Proteome of ZFP143-FKBP knock-in mouse embryonic stem cells treated with DMSO (rows 1–359 of 6113)

Mouse E14 embryonic stem cells carrying an FKBP degron tag on both copies of the endogenous Zfp143 gene were grown in serum-free 2i/LIF medium and treated with DMSO as a vehicle control. ZFP143 is a zinc-finger transcription factor that binds promoters. Contrary to earlier reports that it organises chromatin loops, the study found that its loss does not affect looping; instead it activates nuclear genes for mitochondrial proteins. The tag allows the protein to be destroyed quickly by adding the degrader dTAG-V1. Whole-cell lysates were digested and measured by label-free data-independent acquisition.

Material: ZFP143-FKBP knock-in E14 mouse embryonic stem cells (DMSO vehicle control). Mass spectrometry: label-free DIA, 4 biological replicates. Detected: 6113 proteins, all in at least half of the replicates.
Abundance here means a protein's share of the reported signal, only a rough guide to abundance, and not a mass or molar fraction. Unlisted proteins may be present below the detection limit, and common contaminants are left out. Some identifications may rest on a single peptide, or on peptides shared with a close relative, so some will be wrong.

- H2ax/H2ac21 [P27661]; 6.5%
- H4c1 [P62806]; 5.4%
- H2bc14/H2bc3/H2bc18 [P10854]; 5.1%
- H3-5/H3c1/H3c2/… [P02301]; 4.3%
- Actb/Actg1 [P60710]; 2.5%
- Gapdh [P16858]; 2.2%
- Ppia [P17742]; 1.2%
- Eef1a1/Eef1a2 [P10126]; 0.92%
- Mif [P34884]; 0.79%
- Hspa8 [P63017]; 0.75%
- H1-2/H1-3 [P15864]; 0.74%
- Hsp90ab1 [P11499]; 0.69%
- Rpl6 [P47911]; 0.55%
- Pkm [P52480]; 0.49%
- Prdx1 [P35700]; 0.46%
- Hsp90aa1/Hsp90ab1 [P07901]; 0.46%
- Rpl22 [P67984]; 0.45%
- Eno1 [P17182]; 0.44%
- Npm1 [Q61937]; 0.43%
- Rpl12 [P35979]; 0.42%
- Rps18 [P62270]; 0.41%
- Hspa2/Hspa8 [P17156]; 0.4%
- Rpl27a [P14115]; 0.38%
- Sfn/Ywhag/Ywhae/… [O70456]; 0.37%
- Tuba3a/Tuba4a/Tuba1c/… [P05214]; 0.36%
- Rps25 [P62852]; 0.35%
- Rps6 [P62754]; 0.35%
- Sod1 [P08228]; 0.34%
- Rps8 [P62242]; 0.33%
- Rps26 [P62855]; 0.33%
- Rps23 [P62267]; 0.33%
- H1-5 [P43276]; 0.33%
- Nme1/Nme2 [P15532]; 0.32%
- Ncl [P09405]; 0.32%
- Rpl30 [P62889]; 0.31%
- Rps4x [P62702]; 0.31%
- Rpl7a [P12970]; 0.31%
- Tubb4b/Tubb5/Tubb2a/… [P68372]; 0.31%
- Rpl13a [P19253]; 0.3%
- Rpl31 [P62900]; 0.3%
- Tubb5/Tubb2a/Tubb2b/… [P99024]; 0.3%
- Ckb [Q04447]; 0.3%
- Hnrnpa1 [P49312]; 0.3%
- Rpl18 [P35980]; 0.29%
- Trim28 [Q62318]; 0.28%
- Aldoa [P05064]; 0.28%
- Rpl14 [Q9CR57]; 0.27%
- Cct8 [P42932]; 0.26%
- Cfl1/Cfl2 [P18760]; 0.26%
- Rpl4 [Q9D8E6]; 0.26%
- Rpl35a [O55142]; 0.26%
- Rpl13 [P47963]; 0.25%
- Rpl15 [Q9CZM2]; 0.25%
- Rpsa [P14206]; 0.25%
- Srsf3 [P84104]; 0.25%
- Rpl3 [P27659]; 0.24%
- Hspe1 [Q64433]; 0.24%
- Ptma [P26350]; 0.24%
- Rpl10l/Rpl10 [P86048]; 0.23%
- H1-1 [P43275]; 0.23%
- Camsap3 [Q80VC9]; 0.23%
- Slc25a4/Slc25a5 [P48962]; 0.22%
- Eef2 [P58252]; 0.22%
- Hnrnpu [Q8VEK3]; 0.22%
- Rps3 [P62908]; 0.22%
- Rps3a [P97351]; 0.22%
- Rps11 [P62281]; 0.22%
- H2az1/H2az2 [P0C0S6]; 0.22%
- Rpl8 [P62918]; 0.21%
- Hnrnpa3 [Q8BG05]; 0.21%
- Rpl11 [Q9CXW4]; 0.21%
- Eif5a [P63242]; 0.21%
- Rpl23a [P62751]; 0.21%
- Atp5f1a [Q03265]; 0.21%
- H2ac4/H2ac6/H2ac7/… [C0HKE1]; 0.21%
- Ptges3 [Q9R0Q7]; 0.2%
- Rpl7 [P14148]; 0.2%
- Rps13 [P62301]; 0.2%
- Pcbp3/Pcbp1/Pcbp2 [P57722]; 0.2%
- Prdx4/Prdx1 [O08807]; 0.2%
- Set [Q9EQU5]; 0.2%
- Rps19 [Q9CZX8]; 0.2%
- Rpl35 [Q6ZWV7]; 0.19%
- Atp5f1b [P56480]; 0.19%
- Hnrnpa2b1 [O88569]; 0.19%
- Hnrnpab [Q99020]; 0.18%
- Rps14 [P62264]; 0.18%
- Rplp2 [P99027]; 0.18%
- Hnrnpc [Q9Z204]; 0.18%
- Anp32a/Anp32b [O35381]; 0.18%
- Rpl26 [P61255]; 0.18%
- Rpl24 [Q8BP67]; 0.17%
- Rps27/Rps27l [Q6ZWU9]; 0.17%
- Fkbp4 [P30416]; 0.17%
- Rpl10a [P53026]; 0.17%
- Tkt [P40142]; 0.17%
- Pgk1 [P09411]; 0.17%
- Hmgb2 [P30681]; 0.17%
- Eftud2/Eef2 [O08810]; 0.16%
- Srsf2 [Q62093]; 0.16%
- Hnrnpm [Q9D0E1]; 0.16%
- Rab8a/Rab4a/Rab10/… [P55258]; 0.16%
- Rps7 [P62082]; 0.16%
- Rpl27 [P61358]; 0.16%
- Pcna [P17918]; 0.15%
- G3bp1 [P97855]; 0.15%
- Arhgdia [Q99PT1]; 0.15%
- Srp68 [Q8BMA6]; 0.15%
- Ftl1 [P29391]; 0.15%
- Rpl29 [P47915]; 0.15%
- Hspa9 [P38647]; 0.15%
- Nasp [Q99MD9]; 0.15%
- Rps28 [P62858]; 0.15%
- Pfn1 [P62962]; 0.15%
- Hnrnpd [Q60668]; 0.15%
- Rps9 [Q6ZWN5]; 0.15%
- Rpl36a [P83882]; 0.15%
- Ywhag/Ywhaq/Ywhah/… [P61982]; 0.14%
- Hspd1 [P63038]; 0.14%
- Hint1 [P70349]; 0.14%
- Rpl34 [Q9D1R9]; 0.14%
- Rps20 [P60867]; 0.14%
- Nup85 [Q8R480]; 0.14%
- Rps21 [Q9CQR2]; 0.14%
- Sumo2/Sumo3 [P61957]; 0.14%
- Pdia3 [P27773]; 0.14%
- Rpl5 [P47962]; 0.14%
- Pa2g4 [P50580]; 0.14%
- Ran [P62827]; 0.14%
- Hsp90b1/Hsp90ab1 [P08113]; 0.13%
- Calm1/Calm2/Calm3 [P0DP26]; 0.13%
- Vim [P20152]; 0.13%
- Sfpq/Nono [Q8VIJ6]; 0.13%
- Rps17 [P63276]; 0.13%
- Rps15a [P62245]; 0.13%
- Hnrnpk [P61979]; 0.13%
- Naca [P70670]; 0.13%
- Eif4a2/Eif4a1 [P10630]; 0.13%
- Ywhaz [P63101]; 0.13%
- Ddx5 [Q61656]; 0.13%
- Fau [P62862]; 0.13%
- Rpl19 [P84099]; 0.13%
- Pabpc1 [P29341]; 0.12%
- Hspa5 [P20029]; 0.12%
- Cct4 [P80315]; 0.12%
- Nme2 [Q01768]; 0.12%
- Rps5 [P97461]; 0.12%
- Rpl36 [P47964]; 0.12%
- Psma1 [Q9R1P4]; 0.12%
- Rps2 [P25444]; 0.12%
- Rpl23 [P62830]; 0.12%
- Serbp1 [Q9CY58]; 0.12%
- Tpm3/Tpm1/Tpm2 [P21107]; 0.12%
- Lmnb1 [P14733]; 0.12%
- H1-4/H1-5/H1-3 [P43274]; 0.12%
- Mdh2 [P08249]; 0.11%
- Hspb1 [P14602]; 0.11%
- Phb1 [P67778]; 0.11%
- Rps12 [P63323]; 0.11%
- Rpl17 [Q9CPR4]; 0.11%
- Impdh2 [P24547]; 0.11%
- Snrpg [P62309]; 0.11%
- Stip1 [Q60864]; 0.11%
- Ass1 [P16460]; 0.1%
- Eef1g [Q9D8N0]; 0.1%
- Eef1d [P57776]; 0.1%
- Tpi1 [P17751]; 0.1%
- Kpnb1 [P70168]; 0.1%
- Aldoc/Aldoa [P05063]; 0.1%
- Ywhaq [P68254]; 0.1%
- Lap3 [Q9CPY7]; 0.1%
- Mreg [Q6NVG5]; 0.1%
- Rps16 [P14131]; 0.1%
- Snrpb [P27048]; 0.1%
- Ahcy [P50247]; 0.1%
- Rps27a/Uba52 [P62983]; 0.1%
- Abcb6 [Q9DC29]; 0.099%
- Pcbp1 [P60335]; 0.099%
- Txn [P10639]; 0.098%
- Anp32b [Q9EST5]; 0.098%
- Pgam1 [Q9DBJ1]; 0.097%
- Rpl39 [P62892]; 0.097%
- Rplp0 [P14869]; 0.095%
- Igf2bp1 [O88477]; 0.095%
- Ppib [P24369]; 0.095%
- Rpl37 [Q9D823]; 0.093%
- Macroh2a2/Macroh2a1 [Q8CCK0]; 0.092%
- D1Pas1/Ddx17/Ddx5/… [P16381]; 0.091%
- Nop14 [Q8R3N1]; 0.091%
- Hmgb1 [P63158]; 0.09%
- Vdac1 [Q60932]; 0.09%
- Shmt2 [Q9CZN7]; 0.09%
- Cct2 [P80314]; 0.087%
- Rpl21 [O09167]; 0.087%
- Slc25a3 [Q8VEM8]; 0.087%
- Cct6a/Cct6b [P80317]; 0.084%
- Prdx2 [Q61171]; 0.083%
- Vat1 [Q62465]; 0.083%
- Rpl28 [P41105]; 0.082%
- Rpl9 [P51410]; 0.082%
- Rhoc/Rhoa [Q62159]; 0.082%
- Fabp3 [P11404]; 0.082%
- Srsf5/Srsf6/Srsf4 [O35326]; 0.08%
- Hnrnpl [Q8R081]; 0.079%
- Pebp1 [P70296]; 0.078%
- Cct3 [P80318]; 0.077%
- Slc3a2 [P10852]; 0.077%
- Vcp [Q01853]; 0.076%
- Cct7 [P80313]; 0.076%
- P4hb [P09103]; 0.075%
- Tubb2b [Q9CWF2]; 0.074%
- Asns [Q61024]; 0.074%
- Sgo2a [Q7TSY8]; 0.074%
- Stmn1/Stmn2 [P54227]; 0.072%
- Fkbp3 [Q62446]; 0.071%
- Atp5f1d [Q9D3D9]; 0.07%
- Ptbp1 [P17225]; 0.07%
- Atp1a1 [Q8VDN2]; 0.07%
- Srsf6 [Q3TWW8]; 0.07%
- Rpl18a [P62717]; 0.069%
- Park7 [Q99LX0]; 0.069%
- Krt8/Vim/Krt76/… [P11679]; 0.068%
- Eef1b [O70251]; 0.068%
- Mcm5 [P49718]; 0.068%
- Actn4/Actn1 [P57780]; 0.068%
- Nap1l1/Nap1l4 [P28656]; 0.067%
- Rps10 [P63325]; 0.066%
- Rpl32 [P62911]; 0.065%
- Has1 [Q61647]; 0.065%
- Etfb [Q9DCW4]; 0.065%
- Fmr1/Fxr1/Fxr2 [P35922]; 0.064%
- Ldha [P06151]; 0.064%
- Ranbp1 [P34022]; 0.064%
- Tardbp [Q921F2]; 0.064%
- Hspa4 [Q61316]; 0.063%
- Eif4h [Q9WUK2]; 0.063%
- Hnrnpf [Q9Z2X1]; 0.063%
- Fkbp1a [P26883]; 0.063%
- Cct5 [P80316]; 0.063%
- Mcm3 [P25206]; 0.063%
- Rpl37a [P61514]; 0.062%
- Phb2 [O35129]; 0.062%
- Rps15 [P62843]; 0.061%
- Khsrp [Q3U0V1]; 0.061%
- Eif4b [Q8BGD9]; 0.06%
- Cse1l [Q9ERK4]; 0.059%
- Tmprss13 [Q5U405]; 0.058%
- Cdv3 [Q4VAA2]; 0.058%
- Idh1/Idh2 [O88844]; 0.058%
- Bcat1 [P24288]; 0.058%
- Tcp1 [P11983]; 0.057%
- Cbx3 [P23198]; 0.057%
- Ube2n [P61089]; 0.057%
- Alyref [O08583]; 0.057%
- G3bp2 [P97379]; 0.057%
- Ezr [P26040]; 0.056%
- Syncrip [Q7TMK9]; 0.056%
- Srsf7 [Q8BL97]; 0.056%
- Tmpo [Q61029]; 0.056%
- Mybbp1a [Q7TPV4]; 0.054%
- Marcksl1 [P28667]; 0.054%
- Gsta4 [P24472]; 0.053%
- Vdac2 [Q60930]; 0.053%
- Pfdn2 [O70591]; 0.053%
- Psmc4/Psmc1/Psmc5 [P54775]; 0.052%
- Cacybp [Q9CXW3]; 0.052%
- Hk2/Hk1/Hkdc1 [O08528]; 0.052%
- Caprin1 [Q60865]; 0.052%
- Ube2v1/Ube2v2 [Q9CZY3]; 0.052%
- Rnps1 [Q99M28]; 0.052%
- Taldo1 [Q93092]; 0.052%
- Cltb [Q6IRU5]; 0.052%
- Kgd4 [Q9CQX8]; 0.051%
- Rbmxl1 [Q91VM5]; 0.051%
- Hdgf [P51859]; 0.051%
- Prpf4 [Q9DAW6]; 0.051%
- Akap12 [Q9WTQ5]; 0.051%
- Srsf1 [Q6PDM2]; 0.051%
- St13 [Q99L47]; 0.05%
- H2ac20/Hist2h2aa1 [Q64523]; 0.05%
- Ddx17/Ddx5 [Q501J6]; 0.049%
- Mat2a [Q3THS6]; 0.049%
- Atox1 [O08997]; 0.049%
- Snrpd2 [P62317]; 0.049%
- Cox5b [P19536]; 0.049%
- Ppp2r1a [Q76MZ3]; 0.048%
- Ola1 [Q9CZ30]; 0.048%
- Sarnp [Q9D1J3]; 0.048%
- Fbl [P35550]; 0.048%
- Mdh1 [P14152]; 0.048%
- Cox4i1 [P19783]; 0.048%
- Calr [P14211]; 0.047%
- Nop58 [Q6DFW4]; 0.047%
- Dstn [Q9R0P5]; 0.047%
- Hspa1l/Hspa2/Hspa5/… [P16627]; 0.046%
- Eif2s2 [Q99L45]; 0.046%
- Ddx39a [Q8VDW0]; 0.046%
- Capza1/Capza2 [P47753]; 0.046%
- Snrpd3 [P62320]; 0.046%
- Psma6 [Q9QUM9]; 0.045%
- Dhx9 [O70133]; 0.045%
- Banf1 [O54962]; 0.045%
- Dppa5a [Q9CQS7]; 0.045%
- Tagln2 [Q9WVA4]; 0.045%
- Snu13 [Q9D0T1]; 0.045%
- Top2a [Q01320]; 0.044%
- Atp5me [Q06185]; 0.044%
- Cenpv [Q9CXS4]; 0.044%
- Uba1y/Uba1 [P31254]; 0.044%
- Tpt1 [P63028]; 0.044%
- Msh6 [P54276]; 0.044%
- Ddx21 [Q9JIK5]; 0.044%
- Aars1 [Q8BGQ7]; 0.043%
- Lasp1 [Q61792]; 0.043%
- Eif4a1 [P60843]; 0.043%
- Sumo1 [P63166]; 0.043%
- Hmga1 [P17095]; 0.043%
- Canx [P35564]; 0.043%
- Tpm1 [P58771]; 0.043%
- Mri1 [Q9CQT1]; 0.042%
- Nono [Q99K48]; 0.042%
- Rac3/Rac1/Rac2 [P60764]; 0.042%
- Rbm8a [Q9CWZ3]; 0.042%
- Trap1 [Q9CQN1]; 0.042%
- Rtn4 [Q99P72]; 0.042%
- Got1 [P05201]; 0.042%
- Rps29 [P62274]; 0.041%
- Mcm2 [P97310]; 0.041%
- Fscn1 [Q61553]; 0.041%
- Rpl10 [Q6ZWV3]; 0.041%
- Paics [Q9DCL9]; 0.041%
- Alpl [P09242]; 0.041%
- Psmb6 [Q60692]; 0.041%
- Skp1 [Q9WTX5]; 0.041%
- Atic [Q9CWJ9]; 0.041%
- U2af1 [Q9D883]; 0.04%
- Npm3 [Q9CPP0]; 0.04%
- Acly [Q91V92]; 0.04%
- Glud1 [P26443]; 0.04%
- Ganab [Q8BHN3]; 0.04%
- Snrnp70 [Q62376]; 0.04%
- Atp5po [Q9DB20]; 0.04%
- Smn1 [P97801]; 0.04%
- Gart [Q64737]; 0.04%
- Rtcb [Q99LF4]; 0.04%
- Rbm3 [O89086]; 0.039%
- Msh2 [P43247]; 0.039%
- Rad23b [P54728]; 0.039%
- Uba2 [Q9Z1F9]; 0.039%
- Nudc [O35685]; 0.038%
- Ak2 [Q9WTP6]; 0.038%
- Tra2b [P62996]; 0.038%
- Ppa1 [Q9D819]; 0.038%
- Fasn [P19096]; 0.038%
- Atp5f1e [P56382]; 0.038%
- Gsr [P47791]; 0.038%
- Atp5pd [Q9DCX2]; 0.038%
- Ilf3 [Q9Z1X4]; 0.038%
- Dut [Q9CQ43]; 0.038%

Core histones, actin, GAPDH, cyclophilin A, heat shock proteins and many cytosolic ribosomal proteins lead the list, as expected for a fast-dividing stem cell. Glycolytic enzymes such as pyruvate kinase, enolase and aldolase A also rank high, in line with the glycolytic metabolism of naive embryonic stem cells.